== Influenza A virus NS, Non-structural protein 1 ==

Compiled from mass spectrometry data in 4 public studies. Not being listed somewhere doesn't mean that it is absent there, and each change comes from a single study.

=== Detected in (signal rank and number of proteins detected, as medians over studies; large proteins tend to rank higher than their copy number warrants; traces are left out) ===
A549 cells (Homo sapiens with Influenza A virus)	#5 of 6800 (2 studies, 4 to 6)
iPSC-derived neurons (Homo sapiens with Influenza A virus)	#53 of 8200 (1 study)
iPSC-derived neurons (Homo sapiens with Human alphaherpesvirus 1)	#3400 of 8400 (1 study)
iPSC-derived neurons	#4100 of 8100 (1 study)

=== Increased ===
human A549 cells | PR8 wild-type influenza A virus infection vs mock | 8200-fold (n=6)
human A549 cells | PR8 virus with NS1 F103/M106 infection vs mock | 8400-fold (n=6)
human A549 cells | influenza A virus infection (18 h) vs mock | 17-fold (n=3)
cytosolic fraction of human A549 cells | influenza A/X-31 infection vs mock | 5.4-fold (n=3)
human iPSC-derived (KOLF2.1J) neurons differentiated for 21 days | H1N1 (MOI 0.1, 48 h) vs mock infection | 110-fold (n=3)
human iPSC-derived (KOLF2.1J) neurons differentiated for 21 days | H1N1 (MOI 5, 48 h) vs mock infection | 630-fold (n=3)
human iPSC-derived (KOLF2.1J) neurons differentiated for 21 days | H1N1 (MOI 0.1, 5 days) vs mock infection | 180-fold (n=3)
human iPSC-derived (KOLF2.1J) neurons differentiated for 21 days | H1N1 (MOI 5, 5 days) vs mock infection | 1000-fold (n=3)

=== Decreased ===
human A549 cells | NS1 G184R vs NS1 G184 virus (F103/M106 background) | 1.5-fold (n=6)
human A549 cells | NS1 G184R vs NS1 G184 virus (dsRNA-binding mutant, F103/M106 background) | 2.4-fold (n=6)